**CTHT_0027610 (RNA splicing factor PRP9-like protein), Chaetomium thermophilum**

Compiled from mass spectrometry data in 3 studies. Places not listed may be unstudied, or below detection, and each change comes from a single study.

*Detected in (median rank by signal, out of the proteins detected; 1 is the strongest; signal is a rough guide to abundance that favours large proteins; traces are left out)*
cultured cells; no. 1200 of 5000 (1 study)
mycelium; no. 1400 of 3700 (1 study)

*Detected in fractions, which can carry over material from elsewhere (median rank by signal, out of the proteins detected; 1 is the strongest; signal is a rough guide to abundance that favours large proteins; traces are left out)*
cultured cells, high-molecular-weight SEC fractions; no. 520 of 3000 (1 study)